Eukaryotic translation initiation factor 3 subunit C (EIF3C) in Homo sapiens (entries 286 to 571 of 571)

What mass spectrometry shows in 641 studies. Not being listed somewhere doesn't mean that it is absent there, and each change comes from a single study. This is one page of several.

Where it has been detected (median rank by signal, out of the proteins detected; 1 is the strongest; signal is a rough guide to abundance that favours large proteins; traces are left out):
• pelvis bone marrow | no. 840 of 5500 (1 study)
• MCF7-TR cells | no. 640 of 3100 (1 study)
• vertebra | no. 860 of 5700 (1 study)
• proximal tubular epithelial cells | no. 910 of 6400 (1 study)
• hTERT-BJ-5ta fibroblasts | no. 550 of 2300 (1 study)
• brain | no. 790 of 4700 (3 studies, 600 to 1700)
• colon goblet cells | no. 960 of 6800 (1 study)
• pancreatic β-like cell spheroids | no. 570 of 2400 (1 study)
• colorectal cancer organoids | no. 650 of 3000 (3 studies, 520 to 880)
• bone marrow plasma cells | no. 630 of 2800 (1 study)
• skin | no. 710 of 3600 (4 studies, 310 to 910)
• differentiated neurons | no. 680 of 3200 (1 study)
• dentate gyrus | no. 840 of 4900 (1 study)
• induced hepatocytes | no. 930 of 5900 (1 study)
• colorectal adenoma | no. 880 of 5200 (2 studies, 760 to 1000)
• ventricular zone | no. 620 of 2600 (1 study)
• naive B cells | no. 530 of 1800 (1 study)
• primary hepatocytes | no. 910 of 5400 (2 studies, 810 to 1000)
• myotubes | no. 870 of 4800 (1 study)
• Caki-1 cells | no. 590 of 2200 (1 study)
• skull | no. 910 of 5100 (1 study)
• mature monocyte-derived dendritic cells (Homo sapiens with human herpesvirus 1) | no. 790 of 3800 (1 study)
• OV231 cells | no. 1100 of 7200 (1 study)
• exocrine pancreas | no. 990 of 5800 (2 studies, 560 to 1400)
• honeycomb cyst airway | no. 790 of 3500 (1 study)
• ovarian tumor | no. 1300 of 8900 (1 study)
• 22Rv1 cells | no. 800 of 3500 (5 studies, 240 to 1200)
• fibroblasts | no. 1100 of 6000 (4 studies, 230 to 2200)
• HGEK-16 gingival keratinocytes (Homo sapiens with Aggregatibacter actinomycetemcomitans) | no. 790 of 3300 (1 study)
• AMO-1 cells | no. 1000 of 5300 (1 study)
• Merkel cell carcinoma xenograft tumor (Homo sapiens with Mus musculus) | no. 1400 of 11000 (1 study)
• sonicate fluid | no. 730 of 2700 (1 study)
• perirhinal cortex | no. 990 of 4900 (1 study)
• pancreatic stroma | no. 640 of 2000 (1 study)
• lung | no. 910 of 4000 (8 studies, middle half 600 to 1200)
• prostate tumor xenograft | no. 550 of 1500 (1 study)
• sperm | no. 1100 of 5400 (2 studies, 800 to 1300)
• liver | no. 1000 of 4800 (12 studies, middle half 920 to 1100)
• intestinal organoid monolayers (Homo sapiens with microbial community) | no. 1200 of 6300 (1 study)
• endometrium | no. 940 of 4000 (1 study)
• SCC-25 cells | no. 850 of 3300 (1 study)
• HGEK-16 gingival keratinocytes (Homo sapiens with Aggregatibacter aphrophilus with Aggregatibacter actinomycetemcomitans) | no. 860 of 3300 (1 study)
• CA1 region of hippocampus | no. 1100 of 5300 (1 study)
• HK-2 cells | no. 1000 of 4600 (2 studies, 410 to 1600)
• 3D bone model | no. 870 of 3300 (1 study)
• right atrium | no. 1100 of 5200 (1 study)
• iPSC-derived macrophages | no. 940 of 3700 (3 studies, 620 to 1100)
• tumor interstitial fluid | no. 730 of 2200 (1 study)
• HGEK-16 gingival keratinocytes (Homo sapiens with Aggregatibacter aphrophilus) | no. 900 of 3300 (1 study)
• stratum corneum | no. 930 of 3500 (1 study)
• cortical plate | no. 790 of 2600 (1 study)
• colorectal tumor | no. 1400 of 8000 (2 studies, 1000 to 1800)
• monocyte-derived macrophages | no. 1200 of 5900 (3 studies, 910 to 2900)
• ABC-1 cells | no. 920 of 3300 (1 study)
• adrenal gland | no. 1200 of 5600 (2 studies, 990 to 1400)
• cardiac microtissue | no. 930 of 3300 (1 study)
• BeWo b30 cells | no. 1000 of 4000 (1 study)
• brain organoids (Homo sapiens with Oropouche virus) | no. 1200 of 5200 (1 study)
• entorhinal cortex | no. 1100 of 4800 (1 study)
• hippocampal graft (Homo sapiens with Mus musculus) | no. 1400 of 7600 (1 study)
• skin tumor | no. 1300 of 6500 (1 study)
• monocyte-derived mature dendritic cells (Homo sapiens with Human alphaherpesvirus 1) | no. 1000 of 3900 (1 study)
• ovary | no. 1000 of 3600 (2 studies, 750 to 1200)
• prostate | no. 1100 of 4700 (2 studies, 1000 to 1300)
• monocyte-derived mature dendritic cells (Homo sapiens with Human alphaherpesvirus 2) | no. 1000 of 3900 (1 study)
• glomerulus | no. 730 of 1900 (1 study)
• HGEK-16 gingival keratinocytes | no. 950 of 3100 (1 study)
• blood neutrophils | no. 1100 of 4000 (6 studies, 660 to 1900)
• SiHa cells | no. 660 of 1400 (1 study)
• cardiac fibroblasts | no. 1100 of 3900 (1 study)
• frontal cortex | no. 1300 of 5300 (2 studies, 780 to 1800)
• monocyte-derived mature dendritic cells | no. 1100 of 3900 (1 study)
• fibroblastic foci | no. 930 of 2700 (1 study)
• NLF cells | no. 1100 of 3600 (1 study)
• mature monocyte-derived dendritic cells (Homo sapiens with human herpesvirus 2) | no. 1100 of 3800 (1 study)
• epidermal keratinocytes | no. 1100 of 3400 (2 studies, 760 to 1400)
• tonsil | no. 860 of 2200 (1 study)
• mature monocyte-derived dendritic cells | no. 1200 of 3800 (1 study)
• choroid plexus organoids | no. 1500 of 6300 (1 study)
• heart | no. 1300 of 4300 (2 studies, 1100 to 1400)
• rectal cancer | no. 1200 of 4000 (1 study)
• left ventricle | no. 1500 of 5800 (2 studies, 1100 to 1900)
• lung tumor | no. 1500 of 5900 (2 studies, 420 to 2600)
• kidney organoids | no. 1200 of 3500 (1 study)
• muscle-tendon tissue | no. 1100 of 3000 (1 study)
• temporal cortex | no. 1400 of 4800 (2 studies, 1300 to 1500)
• NBL-S cells | no. 1300 of 3900 (1 study)
• epithelium overlying fibroblastic foci | no. 1000 of 2500 (1 study)
• small airway | no. 1100 of 2600 (1 study)
• white matter | no. 1500 of 5200 (2 studies, 1300 to 1700)
• vertebra bone marrow | no. 1600 of 5400 (1 study)
• cardiac organoids | no. 1300 of 3700 (1 study)
• LGG275 astrocytoma cells | no. 1600 of 5300 (1 study)
• thyroid | no. 1000 of 2100 (2 studies, 770 to 1300)
• skeletal muscle | no. 1100 of 2600 (10 studies, middle half 780 to 1300)
• olfactory bulb | no. 1300 of 3300 (1 study)
• bile duct | no. 1600 of 4600 (1 study)
• hippocampus | no. 1500 of 4200 (3 studies, 900 to 1600)
• anus | no. 1200 of 2600 (1 study)
• olfactory mucosa | no. 1400 of 3300 (1 study)
• myocardium | no. 1900 of 6000 (1 study)
• platelets | no. 1300 of 3100 (2 studies, 1200 to 1400)
• HSC-6 cells | no. 1400 of 3200 (1 study)
• premotor cortex | no. 1500 of 3700 (1 study)
• lung adenocarcinoma cells | no. 2000 of 7100 (2 studies, 1800 to 2300)
• urinary bladder | no. 1700 of 4600 (1 study)
• skeletal muscle fibers | no. 1100 of 1800 (3 studies, 680 to 1200)
• Calu-3 cells | no. 2200 of 7400 (2 studies, 580 to 3900)
• Flp-In 293 cells | no. 2300 of 7700 (1 study)
• appendix | no. 1200 of 2000 (1 study)
• substantia nigra | no. 1900 of 5000 (2 studies, 1700 to 2200)
• bronchial epithelial cells | no. 1700 of 3700 (1 study)
• placenta | no. 1400 of 2500 (1 study)
• HEK293 Flp-In cells | no. 2500 of 8400 (1 study)
• PEO1 cells | no. 2200 of 6300 (1 study)
• MM.1S cells | no. 2000 of 5400 (4 studies, 710 to 4300)
• type 2 skeletal muscle fibers | no. 1200 of 1900 (1 study)
• skull bone marrow | no. 1900 of 4300 (1 study)
• brainstem | no. 1900 of 4000 (1 study)
• interventricular septum | no. 2200 of 5400 (1 study)
• HBLAK cells | no. 1500 of 2400 (1 study)
• occipital cortex | no. 1900 of 3800 (1 study)
• parietal cortex | no. 1900 of 3700 (1 study)
• urine | no. 1500 of 2300 (1 study)
• iPSC-derived midbrain dopaminergic neurons | no. 2600 of 6800 (2 studies, 1800 to 3500)
• cerebellum | no. 2000 of 3800 (2 studies, 1900 to 2200)
• intestine | no. 1700 of 2600 (1 study)
• tumor-associated macrophages | no. 2300 of 4700 (2 studies, 950 to 3700)
• medulla oblongata | no. 1900 of 2900 (1 study)
• temporal lobe | no. 2200 of 3800 (1 study)
• blood | no. 2300 of 3400 (1 study)
• cerebral organoids | no. 3500 of 6100 (1 study)
• leukemic stem/progenitor cells | no. 4700 of 7800 (1 study)
• mobilized peripheral blood CD34+ cells | no. 5300 of 8300 (1 study)

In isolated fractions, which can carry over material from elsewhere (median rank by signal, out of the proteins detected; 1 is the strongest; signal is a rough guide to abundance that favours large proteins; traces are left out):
• SW1353 cells, ribosomes | no. 25 of 360 (1 study)
• fibroblasts, organelles (Homo sapiens with Murine respirovirus) | no. 160 of 6700 (1 study)
• fibroblasts, organelles | no. 180 of 6700 (1 study)
• fibroblasts, cytosol | no. 290 of 6100 (1 study)
• Jurkat cells, extracellular vesicles | no. 150 of 1600 (1 study)
• Expi293F cells, extracellular vesicles | no. 210 of 2900 (1 study)
• MCF7 cells, extracellular vesicles | no. 210 of 2600 (1 study)
• fibroblasts, cytosol (Homo sapiens with Murine respirovirus) | no. 320 of 5900 (1 study)
• breast fibroblasts, extracellular vesicles | no. 180 of 1900 (1 study)
• HCT116 cells, cytoplasm | no. 250 of 3000 (2 studies, 200 to 300)
• lung cancer cell lines, culture medium | no. 310 of 4100 (1 study)
• BLaER1 cells, chromatin | no. 340 of 4800 (1 study)
• HEK293T cells, microsomes | no. 400 of 6400 (1 study)
• DiFi cells, extracellular nanoparticles | no. 180 of 1300 (1 study)
• pancreatic cancer cell lines, culture medium | no. 320 of 4100 (1 study)
• LNCaP cells, extracellular vesicles | no. 330 of 3800 (1 study)
• kidney organoids, cellular fraction | no. 340 of 4100 (1 study)
• colorectal cancer cell lines, culture medium | no. 340 of 4100 (1 study)
• HBEC34-KT cells, culture medium | no. 390 of 5000 (1 study)
• NCI-H358 cells in decellularized lung scaffold, extracellular matrix extract (Homo sapiens with Rattus norvegicus) | no. 320 of 3000 (1 study)
• fibroblasts, nucleus | no. 480 of 6600 (1 study)
• HEK293 cells, polysome fractions 9-10 | no. 320 of 2900 (1 study)
• fibroblasts, nucleus (Homo sapiens with Murine respirovirus) | no. 530 of 6600 (1 study)
• cancer-associated fibroblasts, culture medium | no. 420 of 4100 (1 study)
• T-47D cells, extracellular vesicles | no. 180 of 690 (1 study)
• AMO-1 cells, cell surface | no. 390 of 3400 (1 study)
• SUIT-2 cells, culture medium | no. 310 of 1900 (1 study)
• HL-60 cells, nucleus | no. 270 of 1300 (1 study)
• iPSC-derived cardiac fibroblast matrix, decellularized extracellular matrix | no. 570 of 5700 (1 study)
• MM.1S cells, cell surface | no. 420 of 2900 (1 study)
• HIPEC cells, extracellular vesicles | no. 380 of 2200 (1 study)
• HIPEC cells, extracellular vesicles (Homo sapiens with Human betaherpesvirus 5) | no. 390 of 2300 (1 study)
• stomach, ultrafiltrate below 10 kDa | no. 350 of 1700 (1 study)
• engineered vascular tissue, ECM-enriched extract (guanidine) | no. 780 of 7800 (1 study)
• PC-3 cells, extracellular vesicles | no. 550 of 3600 (1 study)
• stem cells from human exfoliated deciduous teeth, culture medium | no. 440 of 2100 (1 study)
• HEK293 cells, polysome fractions 11-20 | no. 460 of 2300 (1 study)
• kidney organoids, extracellular matrix | no. 580 of 3500 (1 study)
• dental pulp stem cells, culture medium | no. 480 of 2300 (1 study)
• iPSC-derived cortical neurons, insoluble fraction | no. 580 of 3200 (1 study)
• appendix, lysosome-enriched fraction | no. 470 of 2100 (1 study)
• MOLM-13 cells, mitochondria | no. 470 of 2100 (1 study)
• N/TERT keratinocytes, cell surface | no. 570 of 2800 (1 study)
• HPDE cells, culture medium | no. 480 of 2000 (1 study)
• Ewing sarcoma xenograft tumors, plasma membrane (Homo sapiens with Mus musculus) | no. 470 of 1800 (1 study)
• engineered vascular tissue, soluble extract | no. 1000 of 8100 (1 study)
• virions (Human betaherpesvirus 5 with Homo sapiens) | no. 600 of 2800 (1 study)
• bone marrow mesenchymal stromal cells, culture medium | no. 510 of 1900 (1 study)
• HF-TERT fibroblasts, cell surface (Homo sapiens with human cytomegalovirus) | no. 490 of 1700 (1 study)
• HCT116 cells, membranes | no. 750 of 3800 (1 study)
• HEK293 cells, culture medium | no. 620 of 2500 (1 study)
• HEK293 cells, chromatin | no. 850 of 4500 (1 study)
• fetal cortex cerebroids, cellular CHAPS-soluble fraction | no. 690 of 2700 (1 study)
• HEK293 cells, mitochondria | no. 1100 of 7000 (2 studies, 1100 to 1200)
• fetal cortex cerebroids, insoluble extracellular matrix fraction | no. 690 of 2500 (1 study)
• plasma cells, cell surface | no. 820 of 3500 (1 study)
• HEK293 cells, soluble fraction | no. 930 of 4300 (1 study)
• NCCIT cells, membranes | no. 950 of 3400 (1 study)
• nasal epithelial cells, mucus | no. 1100 of 4000 (1 study)
• bronchial epithelial cells, mucus | no. 1200 of 4000 (1 study)
• glioblastoma cells, mitochondria-associated membranes | no. 1800 of 7500 (1 study)

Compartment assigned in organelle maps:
• cytoplasm | MRC-5 cells, fibroblasts

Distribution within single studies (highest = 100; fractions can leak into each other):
• fractions of neural stem cells: cytosol 100, whole 93, nucleus 40
• fractions of HEK293T cells: whole 100, microsomes 98, SEC61b-positive ER membrane vesicles 57
• fractions of MDA-MB-231 cells: small extracellular vesicles 100, blebbisomes 44, large extracellular vesicles 43, motile vesicles 28

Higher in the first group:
• primary B cells isolated from human peripheral blood and cultured | EBV infection (2 days) vs uninfected | 1.4× (n=3)
• human HEK293T cells | MG132 vs DMSO in complete medium | 2.4× (n=4)
• human HEK293T cells | MLN4924 vs DMSO in complete medium | 1.6× (n=4)
• human HEK293T cells | MG132 vs DMSO in cysteine-free medium | 2.3× (n=4)
• intestinal biopsies (ileum or colon) from newly diagnosed, treatment-naive patients and healthy controls | Crohn's disease vs healthy control | 1.5× (n=67)
• formalin-fixed paraffin-embedded kidney transplant biopsies from patients | polyomavirus BK nephropathy vs stable graft function control | quantified only in BK nephropathy (n=5, technical repeats)
• fresh-frozen tumour tissue from patients with liver or bile duct cancers | hepatocellular carcinoma vs intrahepatic cholangiocarcinoma on normal liver | 1.9× (n=6)
• human MCF7 breast cancer cells | long-term estrogen-deprived (LTED) vs parental, both serum-starved and unstimulated | 1.5× (n=3)
• full-thickness skin biopsies from leg wounds of healthy older adults | 2 days after wounding vs 1 day after wounding | 1.4× (n=14)
• full-thickness skin biopsies from leg wounds of healthy older adults | 7 days after wounding vs 1 day after wounding | 1.4× (n=14)

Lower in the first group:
• sorted CD14++CD16- classical blood monocytes of adults | ARDS vs healthy control | 1.7× (n=4)
• human CHLA-10 Ewing sarcoma cells with doxycycline-inducible EWSR1-FLI1 shRNA | doxycycline-induced EWSR1-FLI1 knockdown vs untreated | 1.5× (n=3)
• human neocortex-derived neuroepithelial stem cell cultures | 60 days of differentiation vs undifferentiated stem cells | 1.9× (n=3)
• human neocortex-derived neuroepithelial stem cell cultures | 90 days of differentiation vs undifferentiated stem cells | 1.7× (n=3)
• human neocortex-derived neuroepithelial stem cell cultures | 120 days of differentiation vs undifferentiated stem cells | 2× (n=2)
• conditioned medium of human DiFi colorectal cancer cells | 3D bioreactor vs 2D plate culture, supermeres | 4.9× (n=3)
• microdissected parenchymal regions of pancreas from pancreatic ductal adenocarcinoma patients | neoplastic parenchyma vs histologically healthy acinar parenchyma | 1.7× (n=9)
• human induced pluripotent stem cells undergoing hepatogenic differentiation | day 12 of hepatogenic differentiation vs day 0 undifferentiated | 2.1× (n=4)
• human induced pluripotent stem cells undergoing hepatogenic differentiation | day 12 of HC3X differentiation vs day 0 undifferentiated | 2.3× (n=4)
• human induced pluripotent stem cells undergoing hepatogenic differentiation | day 20 of HC3X differentiation vs day 0 undifferentiated | 2.4× (n=4)
• human Huh7 hepatoma cells | 10 mM FAC with copper vs untreated | 1.5× (n=4)
• human Huh7 hepatoma cells | 10 mM FAC with copper vs 10 mM FAC alone | 1.5× (n=4)
• induced hepatocytes differentiated from human iPSCs in culture vs human induced pluripotent stem cells | induced hepatocytes vs iPSCs, both control | 1.7× (n=5)
• human KOLF2.1J iPSCs differentiated into neurons in culture | day 7 of neuronal differentiation vs undifferentiated iPSCs | 1.7× (n=5)
• human KOLF2.1J iPSCs differentiated into neurons in culture | day 10 of neuronal differentiation vs undifferentiated iPSCs | 1.9× (n=5)
• human KOLF2.1J iPSCs differentiated into neurons in culture | day 14 of neuronal differentiation vs undifferentiated iPSCs | 2.6× (n=5)
• human KOLF2.1J iPSCs differentiated into neurons in culture | day 21 of neuronal differentiation vs undifferentiated iPSCs | 2.6× (n=5)
• human KOLF2.1J iPSCs differentiated into neurons in culture | day 28 of neuronal differentiation vs undifferentiated iPSCs | 2.6× (n=5)
• human Ff-I01 iPSCs differentiated into hepatocyte-like cells in 2D culture | day 7 of differentiation vs day 0 iPSCs | 1.5× (n=3)
• human Ff-I01 iPSCs differentiated into hepatocyte-like cells in 2D culture | day 9 of differentiation vs day 0 iPSCs | 1.3× (n=3)
• human Ff-I01 iPSCs differentiated into hepatocyte-like cells in 2D culture | day 11 of differentiation vs day 0 iPSCs | 1.4× (n=3)
• human Ff-I01 iPSCs differentiated into hepatocyte-like cells in 2D culture | day 13 of differentiation vs day 0 iPSCs | 1.6× (n=3)
• human Ff-I01 iPSCs differentiated into hepatocyte-like cells in 2D culture | day 17 of differentiation vs day 0 iPSCs | 1.7× (n=2)
• lysosomes isolated by Lyso-IP from human K562 CRISPRi cells (total lysosomal extract) | ATP6V1E1 knockdown vs non-targeting control | 1.4× (n=3)
• human LUHMES cells differentiated towards neurons in culture | day 15 of differentiation vs day 0, wild type | 1.9× (n=3)
• human MDA-MB-231 breast cancer cells | CD44 siRNA knockdown vs control | 1.3× (n=3)
• human PaTu-8902 pancreatic cancer cells | 500 nM brequinar (7 days) vs DMSO | 1.3× (n=3)
• human PaTu-8902 pancreatic cancer cells | 5 uM brequinar (7 days) vs DMSO | 1.5× (n=3)
• human SH-SY5Y neuroblastoma cells | differentiated vs undifferentiated, wild type | 1.6× (n=3)
• human SH-SY5Y neuroblastoma cells | retinoic acid in 10% FBS for 6 days vs undifferentiated | 2.2× (n=3)
• human SH-SY5Y neuroblastoma cells | retinoic acid then retinoic acid plus TPA in 10% FBS for 6 days vs undifferentiated | 1.8× (n=3)
• human SH-SY5Y neuroblastoma cells | retinoic acid in 3% FBS for 6 days vs undifferentiated | 1.8× (n=3)
• human SH-SY5Y neuroblastoma cells | retinoic acid then retinoic acid plus TPA in 3% FBS for 6 days vs undifferentiated | 1.5× (n=3)
• human TC-32 Ewing sarcoma cells with doxycycline-inducible EWSR1-FLI1 shRNA | doxycycline-induced EWSR1-FLI1 knockdown vs untreated | 1.5× (n=3)
• chromatin fraction of human U2OS cells | H2O2 (60 min) vs untreated | 2× (n=4)
• tissue-engineered human veins | reconditioning with whole blood vs decellularized | 1.4× (n=15)

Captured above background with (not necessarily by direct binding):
• streptavidin pull-downs from human cells expressing miniTurbo-OPTN-GFP | biotin labeling vs no biotin, both after bafilomycin A1 pretreatment | 4.2× (n=4)
• streptavidin bead pull-downs from lysates of differentiated human KM571 muscle cells | LNA phosphorothioate SSO pull-down vs beads alone | 5× (n=3)
• streptavidin bead pull-downs from lysates of differentiated human KM571 muscle cells | tcDNA phosphorothioate SSO pull-down vs beads alone | 8.5× (n=3)
• streptavidin bead pull-downs from lysates of differentiated human KM571 muscle cells | tcDNA TSB-C1 pull-down vs beads alone | 12× (n=3)
• streptavidin bead pull-downs from lysates of differentiated human KM571 muscle cells | tcDNA TSB-T3 pull-down vs beads alone | 15× (n=3)
• streptavidin pull-downs of probe-labelled HEK293 cell lysate | alkyne probe ABP816 pull-down vs DMSO | quantified only in Probe ABP816 (n=3)
• native mononucleosome chromatin immunoprecipitates from human HEK293T cells | VPS72 antibody IP vs GFP antibody IP | 5.7× (n=2)
• anti-EVI1 RIME pull-downs from human HNT34 cells | EVI1 pull-down vs IgG control | quantified only in EVI1 pull-down (n=2)
• streptavidin pull-downs of biotinylated proteins from human MRC-5/hTERT lung fibroblasts expressing TurboID fusions | IFNAR2-TurboID vs Lyn11-GFP-TurboID, no IFN-α2 | quantified only in IFNAR2 0 min (n=3)
• streptavidin pull-downs of biotinylated proteins from human MRC-5/hTERT lung fibroblasts expressing TurboID fusions | IFNAR2-TurboID vs Lyn11-GFP-TurboID, both with IFN-α2 for 20 min | quantified only in IFNAR2 20 min (n=3)
• streptavidin pull-downs of biotinylated proteins from human MRC-5/hTERT lung fibroblasts expressing TurboID fusions | IFNAR2-TurboID vs Lyn11-GFP-TurboID, both with IFN-α2 for 60 min | quantified only in IFNAR2 60 min (n=3)
• anti-EVI1 RIME pull-downs from human UCSD/AML1 cells | EVI1 pull-down vs IgG control | quantified only in EVI1 pull-down (n=2)

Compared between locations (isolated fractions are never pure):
• Homo sapiens CD4+ T cells | nucleus vs cytosol, resting cells | 3.2× lower (n=3)
• Homo sapiens CD4+ T cells | membrane/organelle fraction vs cytosol, resting cells | 2.9× lower (n=3)
• conditioned medium of human DiFi colorectal cancer cells | supermeres vs extracellular vesicle pellet, 2D culture | 2.7× lower (n=3)
• conditioned medium of human DiFi colorectal cancer cells | supermeres vs extracellular vesicle pellet, 3D culture | 14× lower (n=3)
• laser-capture microdissected formalin-fixed lung tissue from humans | fibroblastic foci vs IPF alveoli | 1.7× higher (n=12)
• Homo sapiens foreskin fibroblasts | nuclear vs cytoplasmic fraction, mock-infected | 2× lower (n=3)
• extracellular vesicles from human MDA-MB-231 breast cancer cells | MoVes vs small EVs | 3.5× lower (n=3)
• human neural stem cells | nucleus vs whole cell input | 2.4× lower (n=4)
• human neural stem cells | nucleus vs cytosol | 2.2× lower (n=4)
• Homo sapiens | ductal organoids vs exocrine tissue | 3.7× lower (n=2)
• Homo sapiens | SCC-25 cells vs HSC-6 cells | 2.1× higher (n=3)
• human SW480 colorectal cancer cells | small extracellular vesicles vs cell lysate | 20× lower (n=3)
• human SW480 colorectal cancer cells | large extracellular vesicles vs cell lysate | 8.1× lower (n=3)
• human SW480 colorectal cancer cells | small membrane-bound remnants vs cell lysate | 1.8× higher (n=3)

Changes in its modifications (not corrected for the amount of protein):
• K553 acetylation (Q99613): human HAP1 cells | HDAC3 knockout with catalytically inactive HDAC3 vs wild type | 1.4× lower (n=3)
• S166 phosphorylation (Q99613): human pluripotent stem cells differentiating into cerebral organoids | 4 days vs 0 min of differentiation | 1.4× higher (n=4)
• S205 phosphorylation (Q99613): human PANC-1 pancreatic carcinoma cells | vvDD-IL2 vaccinia virus infection vs mock | 3.2× higher (n=4)
• S39 phosphorylation (Q99613): human 59M ovarian cancer cells | CT45 siRNA vs control siRNA, untreated | 1.6× lower (n=4)
• S39 phosphorylation (Q99613): washed blood platelets from healthy adult volunteers | CRP-XL (10 µg/ml, 5 min) vs resting | 1.5× lower (n=5)
• S39 phosphorylation (Q99613): human OVCAR5 ovarian cancer cells | cisplatin for 24 h vs untreated, V5 control cells | 2× lower (n=4)
• S39 phosphorylation (Q99613): human OVCAR5 ovarian cancer cells | cisplatin for 24 h vs untreated, V5-CT45 cells | 3.1× lower (n=4)
• S9 phosphorylation (Q99613): human A549 cells | HBSS starvation (1 h) vs fed DMEM | 3.1× lower (n=6)
• S909 phosphorylation (Q99613): human PANC-1 pancreatic carcinoma cells | vvDD-IL2 vaccinia virus infection vs mock | 2× higher (n=4)
• S909 phosphorylation (Q99613): human RPE-1 retinal pigment epithelial cells | DYRK1A(WT)-SFB overexpression vs parental | 1.9× lower (n=4)
• S909 phosphorylation (Q99613): human SW-480 colorectal adenocarcinoma cells | LB-100 (4 µM, 12 h) vs untreated | 2.9× higher (n=4)
• T263 phosphorylation (Q99613): human pancreatic ductal adenocarcinoma cells | copanlisib plus subasumstat (24 h) vs vehicle control (24 h) | 1.6× lower (n=3)
• Y881 phosphorylation (Q99613): human BL-2 Burkitt lymphoma cells | 30 min anti-IgM stimulation vs unstimulated, both with DMSO solvent | 1.5× higher (n=2)
• Y881 tyrosine phosphorylation (Q99613): human HBL1 B-cell lymphoma cells | CSK inhibitor (120 min) vs DMSO | 1.7× higher (n=3)
• Y881 phosphorylation (Q99613): human SW620 colon cancer cells transduced with retroviral vectors | Src expression vs mock | 12× higher (n=2)